**Arabidopsis thaliana Metal-independent phosphoserine phosphatase (IPSP) [F4KI56]**

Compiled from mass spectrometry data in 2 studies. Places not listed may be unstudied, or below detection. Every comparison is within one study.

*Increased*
- nitrogen starvation vs control with nitrogen [Arabidopsis thaliana Col-0 plants]: quantified only in nitrogen starvation (n=4)
- nitrogen starvation vs control with nitrogen, in atg5 knockout [Arabidopsis thaliana plants]: 34-fold (n=4)
- nitrogen starvation vs control with nitrogen, in atg7 knockout [Arabidopsis thaliana plants]: 58-fold (n=4)

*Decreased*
- 10 mM KNO3 vs 1 mM KNO3, in nlp7 mutant [roots of 11-day-old Arabidopsis thaliana seedlings]: 2.4-fold (n=4)